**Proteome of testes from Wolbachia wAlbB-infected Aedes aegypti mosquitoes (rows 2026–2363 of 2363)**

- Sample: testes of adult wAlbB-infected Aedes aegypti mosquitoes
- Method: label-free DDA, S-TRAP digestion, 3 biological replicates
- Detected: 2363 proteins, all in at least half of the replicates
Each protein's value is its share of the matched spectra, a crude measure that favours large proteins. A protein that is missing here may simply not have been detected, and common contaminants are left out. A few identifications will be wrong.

2026. Uncharacterized protein (5570867)	76 ppm
2027. Uncharacterized protein (5578374)	76 ppm
2028. non-specific serine/threonine protein kinase (5564645)	76 ppm
2029. Uncharacterized protein (5568387)	76 ppm
2030. Nicotinate phosphoribosyltransferase (5565689)	76 ppm
2031. ubiquitinyl hydrolase 1 (5572484)	76 ppm
2032. Uncharacterized protein (5563701)	76 ppm
2033. UDP-N-acetylglucosamine diphosphorylase (5571496)	76 ppm, seen in 2 of 3
2034. PH domain-containing protein (5573441)	76 ppm, seen in 2 of 3
2035. Protein-serine/threonine phosphatase (5568528)	76 ppm, seen in 2 of 3
2036. Uncharacterized protein (5572989)	75 ppm
2037. Uncharacterized protein (5570879)	75 ppm
2038. Dynein regulatory complex protein 1 (5577033)	75 ppm
2039. Uncharacterized protein (5576009)	75 ppm
2040. Uncharacterized protein (5569249)	75 ppm
2041. Uncharacterized protein (5572208)	75 ppm
2042. Nucleolar protein 58 (23687857)	75 ppm
2043. DNA replication licensing factor MCM6 (5580252)	75 ppm
2044. Uncharacterized protein (5574458)	75 ppm
2045. Large ribosomal subunit protein mL43 (110681506)	75 ppm
2046. maleylacetoacetate isomerase (5575604)	75 ppm
2047. PRA1 family protein (5572982)	75 ppm
2048. Uncharacterized protein (5568854)	75 ppm
2049. 6-phosphogluconolactonase (5563882)	75 ppm
2050. ATP-dependent helicase brm (5565739)	75 ppm, seen in 2 of 3
2051. rRNA 2'-O-methyltransferase fibrillarin (5573067)	75 ppm, seen in 2 of 3
2052. Uncharacterized protein (5579928)	75 ppm
2053. V-type proton ATPase subunit a (5567950)	75 ppm, seen in 2 of 3
2054. ABC-type glutathione-S-conjugate transporter (5565843)	75 ppm, seen in 2 of 3
2055. ABC-type glutathione-S-conjugate transporter (5565841)	75 ppm, seen in 2 of 3
2056. Uncharacterized protein (5575456)	75 ppm, seen in 2 of 3
2057. glutathione transferase (110676852)	75 ppm, seen in 2 of 3
2058. peptidylprolyl isomerase (5564542)	74 ppm, seen in 2 of 3
2059. Annexin (5566467)	74 ppm, seen in 2 of 3
2060. Nicalin (110680221)	74 ppm, seen in 2 of 3
2061. NF-kappa-B essential modulator NEMO CC2-LZ domain-containing protein (110680455)	74 ppm, seen in 2 of 3
2062. Uncharacterized protein (5578669)	74 ppm, seen in 2 of 3
2063. CCHC NOA-type domain-containing protein (5576410)	74 ppm, seen in 2 of 3
2064. Nicalin (5567525)	74 ppm, seen in 2 of 3
2065. RRM domain-containing protein (5579234)	66 ppm, seen in 2 of 3
2066. AAA+ ATPase domain-containing protein (5566212)	66 ppm, seen in 2 of 3
2067. mitogen-activated protein kinase kinase (5571505)	66 ppm, seen in 2 of 3
2068. Uncharacterized protein (5568108)	66 ppm, seen in 2 of 3
2069. Uncharacterized protein (5565458)	66 ppm, seen in 2 of 3
2070. MARVEL domain-containing protein (5574129)	66 ppm, seen in 2 of 3
2071. Uncharacterized protein (5572566)	66 ppm, seen in 2 of 3
2072. Uncharacterized protein (23687982)	66 ppm, seen in 2 of 3
2073. Multidrug resistance-associated protein lethal(2)03659 (5578230)	66 ppm, seen in 2 of 3
2074. RRM domain-containing protein (5574629)	65 ppm
2075. Uncharacterized protein (5570710)	65 ppm
2076. RRM domain-containing protein (5568274)	65 ppm
2077. GTP:AMP phosphotransferase, mitochondrial (5564849)	65 ppm
2078. CREG-like beta-barrel domain-containing protein (5566484)	65 ppm
2079. Uncharacterized protein (5578490)	65 ppm
2080. HMG box domain-containing protein (5574747)	65 ppm
2081. Derlin (5568945)	65 ppm
2082. Uncharacterized protein (5571906)	65 ppm, seen in 2 of 3
2083. EF-hand domain-containing protein (5568132)	65 ppm, seen in 2 of 3
2084. Eukaryotic translation initiation factor 3 subunit F (eIF3-S5)	65 ppm, seen in 2 of 3
2085. SLC12-like K,Cl cotransporter (KCC1A)	65 ppm, seen in 2 of 3
2086. Golgi SNAP receptor complex member 1 (5568529)	65 ppm, seen in 2 of 3
2087. Uncharacterized protein (110675348)	65 ppm, seen in 2 of 3
2088. HotDog ACOT-type domain-containing protein (5578546)	65 ppm, seen in 2 of 3
2089. Dynein regulatory complex subunit 2 (5564450)	65 ppm, seen in 2 of 3
2090. Uncharacterized protein (5570926)	65 ppm, seen in 2 of 3
2091. Large ribosomal subunit protein mL46 (5572504)	65 ppm, seen in 2 of 3
2092. Uncharacterized protein (5572533)	65 ppm, seen in 2 of 3
2093. Protein translocase subunit SecA (5576417)	64 ppm
2094. AB hydrolase-1 domain-containing protein (5569749)	64 ppm
2095. Bifunctional lysine-specific demethylase and histidyl-hydroxylase NO66 (AAEL009382)	64 ppm
2096. Non-lysosomal glucosylceramidase (5570898)	64 ppm
2097. ER membrane protein complex subunit 6 (5566473)	64 ppm
2098. Uncharacterized protein (5570331)	64 ppm
2099. Uncharacterized protein (5567648)	64 ppm
2100. Uncharacterized protein (5578517)	64 ppm
2101. Uncharacterized protein (5570707)	64 ppm
2102. RRM domain-containing protein (5566494)	64 ppm
2103. Uncharacterized protein (5578854)	64 ppm
2104. Endoplasmic reticulum junction formation protein lunapark (5564503)	64 ppm
2105. Vesicle transport protein SEC20 (5567931)	64 ppm
2106. Ig-like domain-containing protein (5566333)	64 ppm, seen in 2 of 3
2107. NAD(P)H oxidoreductase RTN4IP1, mitochondrial (5568815)	64 ppm
2108. Protein kinase domain-containing protein (5565115)	64 ppm
2109. Tektin (5569507)	64 ppm
2110. Holocytochrome c-type synthase (5564809)	64 ppm
2111. Uncharacterized protein (5573900)	64 ppm
2112. small monomeric GTPase (110678484)	64 ppm
2113. Putative g-protein alpha subunit (5574452)	64 ppm
2114. Mitochondrial import inner membrane translocase subunit TIM50 (5567537)	64 ppm
2115. Oxysterol-binding protein (5575621)	64 ppm
2116. Uncharacterized protein (5577270)	64 ppm
2117. Cytochrome c oxidase subunit 1 (mt:CoI)	64 ppm
2118. Uncharacterized protein (5577451)	64 ppm
2119. Non-structural maintenance of chromosomes element 1 homolog (5575241)	64 ppm
2120. Uncharacterized protein (5576270)	64 ppm
2121. Ubiquitin carboxyl-terminal hydrolase 47 (5577461)	64 ppm
2122. Cullin family profile domain-containing protein (5568516)	64 ppm
2123. t-SNARE coiled-coil homology domain-containing protein (5579978)	64 ppm
2124. Fibronectin type-III domain-containing protein (5567339)	64 ppm
2125. N-acetyltransferase domain-containing protein (5576922)	64 ppm
2126. Uncharacterized protein (5568656)	64 ppm
2127. Cytochrome P450 (110679554)	64 ppm
2128. Uncharacterized protein (5570876)	64 ppm
2129. Uncharacterized protein (5568654)	64 ppm
2130. RAVE complex protein Rav1 C-terminal domain-containing protein (5568010)	64 ppm
2131. ATPase ASNA1 homolog (AAEL011136)	64 ppm
2132. Uncharacterized protein (5569151)	64 ppm
2133. Regulator of microtubule dynamics protein 1 (5578103)	64 ppm, seen in 2 of 3
2134. Protein unc-45 homolog B (5571585)	64 ppm, seen in 2 of 3
2135. Cytosolic Fe-S cluster assembly factor Nubp2 homolog (Nubp2)	64 ppm, seen in 2 of 3
2136. 5'-3' exoribonuclease (5578992)	63 ppm
2137. SRP54-type proteins GTP-binding domain-containing protein (5579854)	63 ppm
2138. Uncharacterized protein (5569047)	63 ppm
2139. Peroxisomal phytanoyl-coa hydroxylase (5567769)	63 ppm
2140. Uncharacterized protein (5566499)	63 ppm
2141. dolichyl-phosphate beta-glucosyltransferase (5576963)	63 ppm
2142. PPM-type phosphatase domain-containing protein (5577917)	63 ppm
2143. Complex I assembly factor TIMMDC1, mitochondrial (5576842)	63 ppm
2144. Phospholipid/glycerol acyltransferase domain-containing protein (5573302)	63 ppm
2145. Serpin domain-containing protein (5575764)	63 ppm
2146. DUF4795 domain-containing protein (110676664)	63 ppm
2147. TEP1-F (5572428)	63 ppm
2148. Guanine deaminase (5577642)	63 ppm
2149. calcium/calmodulin-dependent protein kinase (5578710)	63 ppm, seen in 2 of 3
2150. Peptidyl-prolyl cis-trans isomerase E (5568984)	63 ppm, seen in 2 of 3
2151. Ig-like domain-containing protein (5576029)	63 ppm, seen in 2 of 3
2152. Uncharacterized protein (5564907)	63 ppm
2153. Replication factor C subunit 3 (110676828)	63 ppm
2154. Uncharacterized protein (5568235)	63 ppm
2155. Cytoplasmic FMR1-interacting protein (5569921)	63 ppm
2156. FACT complex subunit SSRP1 (5574782)	63 ppm
2157. Cullin family profile domain-containing protein (5578219)	63 ppm
2158. N-terminal methionine N(alpha)-acetyltransferase NatE (5566935)	63 ppm
2159. Uncharacterized protein (5564681)	63 ppm
2160. 5-demethoxyubiquinone hydroxylase, mitochondrial (5574741)	63 ppm
2161. Nuclear cap-binding protein subunit 1 (Cbp80)	63 ppm
2162. Carbonic anhydrase (5565700)	63 ppm
2163. Probable cytosolic iron-sulfur protein assembly protein Ciao1 (5576487)	62 ppm, seen in 2 of 3
2164. RanBP2-type domain-containing protein (5580118)	62 ppm, seen in 2 of 3
2165. F-box domain-containing protein (5569184)	62 ppm, seen in 2 of 3
2166. Uncharacterized protein (5564210)	62 ppm, seen in 2 of 3
2167. Probable cytosolic iron-sulfur protein assembly protein Ciao1 (Ciao1)	62 ppm, seen in 2 of 3
2168. Kinesin-like protein (110678884)	62 ppm, seen in 2 of 3
2169. Uncharacterized protein (5576530)	62 ppm, seen in 2 of 3
2170. Uncharacterized protein (5577491)	62 ppm, seen in 2 of 3
2171. Uncharacterized protein (5564039)	62 ppm, seen in 2 of 3
2172. xanthine dehydrogenase (5564528)	62 ppm, seen in 2 of 3
2173. AAA+ ATPase domain-containing protein (5578731)	62 ppm, seen in 2 of 3
2174. Mitochondrial import inner membrane translocase subunit Tim21 (5579491)	62 ppm, seen in 2 of 3
2175. 26S proteasome non-ATPase regulatory subunit 8 (5576100)	62 ppm, seen in 2 of 3
2176. alpha-L-fucosidase (5573692)	62 ppm, seen in 2 of 3
2177. Serine/threonine-protein phosphatase 4 regulatory subunit 3-like central domain-containing protein (5577697)	62 ppm, seen in 2 of 3
2178. Meiosis-specific nuclear structural protein 1 (5571562)	61 ppm, seen in 2 of 3
2179. Meiosis-specific nuclear structural protein 1 (110676675)	61 ppm, seen in 2 of 3
2180. Uncharacterized protein (110677222)	61 ppm, seen in 2 of 3
2181. Large ribosomal subunit protein mL37 (5576132)	53 ppm, seen in 2 of 3
2182. mannosyl-glycoprotein endo-beta-N-acetylglucosaminidase (5576074)	53 ppm, seen in 2 of 3
2183. Uncharacterized protein (5569581)	53 ppm, seen in 2 of 3
2184. Peptidyl-prolyl cis-trans isomerase (110681134)	53 ppm, seen in 2 of 3
2185. Protein kinase A cAMP-dependent catalytic subunit (5569015)	53 ppm, seen in 2 of 3
2186. Phosphate transporter (5568659)	53 ppm, seen in 2 of 3
2187. CLIP domain-containing serine protease (5563616)	53 ppm, seen in 2 of 3
2188. Methylthioribose-1-phosphate isomerase (5578712)	53 ppm, seen in 2 of 3
2189. Small ribosomal subunit protein mS31 (5580211)	53 ppm, seen in 2 of 3
2190. Methylthioribose-1-phosphate isomerase (AAEL013828)	53 ppm, seen in 2 of 3
2191. DRBM domain-containing protein (5570958)	53 ppm, seen in 2 of 3
2192. E3 ubiquitin-protein ligase (23687777)	53 ppm, seen in 2 of 3
2193. Uncharacterized protein (110674207)	53 ppm, seen in 2 of 3
2194. Thiamin pyrophosphokinase thiamin-binding domain-containing protein (5568149)	53 ppm, seen in 2 of 3
2195. Uncharacterized protein (110680911)	52 ppm, seen in 2 of 3
2196. Uncharacterized protein (5565702)	52 ppm, seen in 2 of 3
2197. non-specific serine/threonine protein kinase (5568326)	52 ppm, seen in 2 of 3
2198. Prokaryotic-type class I peptide chain release factors domain-containing protein (5577174)	52 ppm, seen in 2 of 3
2199. Strictosidine synthase conserved region domain-containing protein (5565604)	52 ppm, seen in 2 of 3
2200. GDP-fucose protein O-fucosyltransferase 1 (5566865)	52 ppm, seen in 2 of 3
2201. ATP synthase-coupling factor 6, mitochondrial (5576107)	52 ppm, seen in 2 of 3
2202. Uncharacterized protein (5573866)	52 ppm
2203. RING-type E3 ubiquitin transferase (5579026)	52 ppm
2204. Pre-mRNA-processing factor 39 (5578884)	52 ppm
2205. Kinesin light chain (110675162)	52 ppm
2206. Luciferin 4-monooxygenase (5565951)	51 ppm, seen in 2 of 3
2207. Uncharacterized protein (5567897)	51 ppm, seen in 2 of 3
2208. Carboxylic ester hydrolase (23687491)	51 ppm, seen in 2 of 3
2209. C-type lectin domain-containing protein (5578811)	51 ppm, seen in 2 of 3
2210. Amino acid transporter (5570472)	51 ppm, seen in 2 of 3
2211. Uncharacterized protein (110677839)	51 ppm, seen in 2 of 3
2212. Uncharacterized protein (5571541)	51 ppm, seen in 2 of 3
2213. NADH-ubiquinone oxidoreductase chain 6 (33307570)	51 ppm, seen in 2 of 3
2214. Nucleoside-diphosphate sugar epimerase (5576879)	51 ppm, seen in 2 of 3
2215. NADH-ubiquinone oxidoreductase chain 6 (mt:ND6)	51 ppm, seen in 2 of 3
2216. Helicase (5569380)	51 ppm
2217. Uncharacterized protein (5564064)	51 ppm
2218. Uncharacterized protein (5564088)	51 ppm
2219. non-specific serine/threonine protein kinase (5577427)	51 ppm
2220. Uncharacterized protein (5577397)	51 ppm
2221. Uncharacterized protein (5567360)	51 ppm
2222. LEM domain-containing protein (5570540)	51 ppm
2223. NADP-retinol dehydrogenase (5574792)	51 ppm
2224. Uncharacterized protein (5577356)	51 ppm
2225. SCD domain-containing protein (5564512)	51 ppm
2226. Large ribosomal subunit protein uL10m (5571947)	51 ppm
2227. Serine/threonine-protein phosphatase (5580325)	51 ppm
2228. PAT complex subunit CCDC47 (5564195)	51 ppm
2229. Dynactin subunit 2 (DCTN2-p50)	51 ppm
2230. Uncharacterized protein (5573393)	51 ppm
2231. Transcription elongation factor spt6 (5568538)	51 ppm
2232. Insulin-degrading enzyme (5575268)	51 ppm
2233. Uncharacterized protein (110675203)	51 ppm
2234. Palmitoyl-protein thioesterase 1 (5565992)	51 ppm
2235. Cystatin (A0A6I8TMQ9)	51 ppm
2236. Uncharacterized protein (5566233)	51 ppm
2237. Prophenoloxidase (ProPO1)	51 ppm
2238. ATP-dependent (S)-NAD(P)H-hydrate dehydratase (5565418)	51 ppm
2239. RRM domain-containing protein (5573682)	51 ppm
2240. ATP-dependent (S)-NAD(P)H-hydrate dehydratase (AAEL000673)	51 ppm
2241. Uncharacterized protein (5579656)	51 ppm
2242. Uncharacterized protein (110681106)	51 ppm
2243. Tyrosinase copper-binding domain-containing protein (5566259)	51 ppm
2244. Tyrosinase copper-binding domain-containing protein (5578064)	51 ppm
2245. Uncharacterized protein (5567153)	51 ppm
2246. Uncharacterized protein (110678711)	51 ppm
2247. Armadillo segment polarity protein (5576477)	51 ppm
2248. Armadillo segment polarity protein (arm)	51 ppm
2249. Protein phosphatase methylesterase 1 (5568805)	51 ppm
2250. Uncharacterized protein (5574739)	51 ppm
2251. B box-type domain-containing protein (110680385)	51 ppm
2252. choline-phosphate cytidylyltransferase (5575011)	50 ppm, seen in 2 of 3
2253. Uncharacterized protein (5563941)	50 ppm, seen in 2 of 3
2254. 26S proteasome non-ATPase regulatory subunit 5 (5574292)	50 ppm, seen in 2 of 3
2255. Uncharacterized protein (5578392)	50 ppm, seen in 2 of 3
2256. Oxidoreductase (23687740)	50 ppm, seen in 2 of 3
2257. Pre-mRNA-processing-splicing factor 8 (5572690)	50 ppm, seen in 2 of 3
2258. Importin subunit alpha (5577048)	50 ppm, seen in 2 of 3
2259. Uncharacterized protein (5571311)	50 ppm, seen in 2 of 3
2260. Uncharacterized protein (5572554)	50 ppm, seen in 2 of 3
2261. Uncharacterized protein (5577612)	50 ppm, seen in 2 of 3
2262. Cilia- and flagella-associated protein 43 (5576554)	50 ppm, seen in 2 of 3
2263. Microtubule-associated protein bicaudal-d (5565680)	50 ppm, seen in 2 of 3
2264. Uncharacterized protein (5571538)	50 ppm, seen in 2 of 3
2265. non-specific serine/threonine protein kinase (110680277)	50 ppm, seen in 2 of 3
2266. Uncharacterized protein (110678610)	50 ppm, seen in 2 of 3
2267. Uncharacterized protein (5574874)	50 ppm, seen in 2 of 3
2268. Rna polymerase-associated protein ctr9 (110681160)	50 ppm, seen in 2 of 3
2269. UDP-glucose 6-dehydrogenase (5574566)	50 ppm, seen in 2 of 3
2270. Exocyst complex component 2 (5572605)	50 ppm, seen in 2 of 3
2271. Ubiquitin-like protease family profile domain-containing protein (5571309)	50 ppm, seen in 2 of 3
2272. Cytidyltransferase-like domain-containing protein (5578935)	50 ppm, seen in 2 of 3
2273. Peptidyl-prolyl cis-trans isomerase (5572600)	50 ppm, seen in 2 of 3
2274. Transcription-associated protein 1 (5577036)	50 ppm, seen in 2 of 3
2275. Uncharacterized protein (5577510)	50 ppm, seen in 2 of 3
2276. Uncharacterized protein (5572431)	50 ppm, seen in 2 of 3
2277. Uncharacterized protein (5563772)	50 ppm, seen in 2 of 3
2278. K Homology domain-containing protein (5565754)	50 ppm, seen in 2 of 3
2279. NAD dehydrogenase (5572132)	50 ppm, seen in 2 of 3
2280. Anion exchange protein (5569585)	50 ppm, seen in 2 of 3
2281. Uncharacterized protein (5574489)	50 ppm, seen in 2 of 3
2282. Uncharacterized protein (5564775)	49 ppm, seen in 2 of 3
2283. Uncharacterized protein (5568451)	49 ppm, seen in 2 of 3
2284. PPM-type phosphatase domain-containing protein (5565191)	49 ppm, seen in 2 of 3
2285. EF-hand domain-containing protein (110679323)	49 ppm, seen in 2 of 3
2286. Uncharacterized protein (110678596)	49 ppm, seen in 2 of 3
2287. Uncharacterized protein (110678598)	49 ppm, seen in 2 of 3
2288. Uncharacterized protein (5566248)	49 ppm, seen in 2 of 3
2289. Major facilitator superfamily (MFS) profile domain-containing protein (5570295)	49 ppm, seen in 2 of 3
2290. Uncharacterized protein (5574602)	49 ppm, seen in 2 of 3
2291. Ketoreductase domain-containing protein (5569767)	49 ppm, seen in 2 of 3
2292. Serine/threonine-protein kinase RIO3 (5571936)	49 ppm, seen in 2 of 3
2293. Dynein regulatory complex protein 10 (110675877)	49 ppm, seen in 2 of 3
2294. Uncharacterized protein (A0A903VWL2)	49 ppm, seen in 2 of 3
2295. Ubiquitin carboxyl-terminal hydrolase (5575964)	49 ppm, seen in 2 of 3
2296. Translation initiation factor eIF2B subunit beta (5567108)	40 ppm, seen in 2 of 3
2297. Uncharacterized protein (5569762)	40 ppm, seen in 2 of 3
2298. Structural maintenance of chromosomes protein 3 (110681072)	40 ppm, seen in 2 of 3
2299. Fibrinogen C-terminal domain-containing protein (110681444)	40 ppm, seen in 2 of 3
2300. Uncharacterized protein (5572055)	40 ppm, seen in 2 of 3
2301. Uncharacterized protein (5570771)	40 ppm, seen in 2 of 3
2302. Structural maintenance of chromosomes protein (5568549)	40 ppm, seen in 2 of 3
2303. leucine--tRNA ligase (5568790)	40 ppm, seen in 2 of 3
2304. Lipase maturation factor (5580216)	40 ppm, seen in 2 of 3
2305. VWFC domain-containing protein (5570366)	40 ppm, seen in 2 of 3
2306. Glyoxylate reductase/hydroxypyruvate reductase (5572232)	40 ppm, seen in 2 of 3
2307. Vacuolar protein sorting-associated protein 13B (110680473)	39 ppm, seen in 2 of 3
2308. Uncharacterized protein (5572288)	39 ppm, seen in 2 of 3
2309. Eukaryotic translation initiation factor 2D (5571931)	39 ppm, seen in 2 of 3
2310. AP-3 complex subunit beta (5571398)	39 ppm, seen in 2 of 3
2311. alpha-glucosidase (5574966)	39 ppm, seen in 2 of 3
2312. Protein kinase domain-containing protein (5576141)	39 ppm, seen in 2 of 3
2313. Chorein N-terminal domain-containing protein (5573435)	39 ppm, seen in 2 of 3
2314. Large ribosomal subunit protein mL39 (5567945)	39 ppm, seen in 2 of 3
2315. hydroxymethylbilane synthase (5573216)	39 ppm, seen in 2 of 3
2316. Uncharacterized protein (5569463)	39 ppm, seen in 2 of 3
2317. Exocyst complex component Sec8 (5567577)	39 ppm, seen in 2 of 3
2318. Mitochondrial chaperone BCS1 (5574412)	39 ppm, seen in 2 of 3
2319. Surfeit 4 cargo protein (5570653)	39 ppm, seen in 2 of 3
2320. Mitochondrial chaperone BCS1 (110680973)	39 ppm, seen in 2 of 3
2321. glutathione transferase (5571386)	39 ppm, seen in 2 of 3
2322. Uncharacterized protein (5570602)	39 ppm, seen in 2 of 3
2323. Signal peptidase complex catalytic subunit SEC11 (110674166)	39 ppm, seen in 2 of 3
2324. ubiquitinyl hydrolase 1 (5578851)	39 ppm, seen in 2 of 3
2325. Selenophosphate synthetase (110677916)	39 ppm, seen in 2 of 3
2326. Uncharacterized protein (5575236)	39 ppm, seen in 2 of 3
2327. F-box domain-containing protein (5574819)	38 ppm
2328. Ubiquitin-like protease family profile domain-containing protein (110680201)	38 ppm, seen in 2 of 3
2329. Apoptosis inhibitor 5/fibroblast growth factor 2-interacting factor 2 (5576060)	38 ppm, seen in 2 of 3
2330. Uncharacterized protein (5565048)	38 ppm, seen in 2 of 3
2331. ATP-binding cassette sub-family B member 10, mitochondrial (5577381)	38 ppm, seen in 2 of 3
2332. Uncharacterized protein (5577523)	38 ppm, seen in 2 of 3
2333. Uncharacterized protein (110674002)	38 ppm, seen in 2 of 3
2334. Serine/threonine-protein phosphatase 4 regulatory subunit 1 (5569422)	38 ppm, seen in 2 of 3
2335. C2H2-type domain-containing protein (5563839)	38 ppm, seen in 2 of 3
2336. Adenosine kinase (5568600)	38 ppm, seen in 2 of 3
2337. Uncharacterized protein (5568413)	37 ppm, seen in 2 of 3
2338. MPN domain-containing protein (5567934)	37 ppm, seen in 2 of 3
2339. RRM domain-containing protein (5575627)	37 ppm, seen in 2 of 3
2340. DUF4729 domain-containing protein (110679095)	37 ppm, seen in 2 of 3
2341. Uncharacterized protein (5565044)	37 ppm, seen in 2 of 3
2342. Putative ubiquitin specific protease (5574653)	37 ppm, seen in 2 of 3
2343. Ribosomal protein eL8/eL30/eS12/Gadd45 domain-containing protein (5578184)	37 ppm, seen in 2 of 3
2344. Exocyst complex component Sec3 PIP2-binding N-terminal domain-containing protein (5571614)	37 ppm, seen in 2 of 3
2345. Uncharacterized protein (5565161)	37 ppm, seen in 2 of 3
2346. 3',5'-cyclic-AMP phosphodiesterase (5577718)	37 ppm, seen in 2 of 3
2347. Uncharacterized protein (5569505)	37 ppm, seen in 2 of 3
2348. VWFA domain-containing protein (5574953)	37 ppm, seen in 2 of 3
2349. Density-regulated protein (110675288)	37 ppm, seen in 2 of 3
2350. Acyl-coenzyme A oxidase (5575181)	37 ppm, seen in 2 of 3
2351. C2H2-type domain-containing protein (5571920)	37 ppm, seen in 2 of 3
2352. Acyl-coenzyme A oxidase (5571144)	37 ppm, seen in 2 of 3
2353. Uncharacterized protein (5575009)	37 ppm, seen in 2 of 3
2354. alpha-1,2-Mannosidase (5578387)	37 ppm, seen in 2 of 3
2355. Branched-chain-amino-acid aminotransferase (5569753)	37 ppm, seen in 2 of 3
2356. Conserved oligomeric Golgi complex subunit 4 (5572921)	37 ppm, seen in 2 of 3
2357. Serine/threonine-protein phosphatase (5571230)	37 ppm, seen in 2 of 3
2358. non-specific serine/threonine protein kinase (5576559)	37 ppm, seen in 2 of 3
2359. Small-subunit processome Utp12 domain-containing protein (5579658)	37 ppm, seen in 2 of 3
2360. tRNA selenocysteine-associated protein 1 (5575675)	37 ppm, seen in 2 of 3
2361. Aprataxin and PNK-like factor PBZ domain-containing protein (5569797)	37 ppm, seen in 2 of 3
2362. Sorting nexin (5578125)	37 ppm, seen in 2 of 3
2363. Ferritin (5569122)	37 ppm, seen in 2 of 3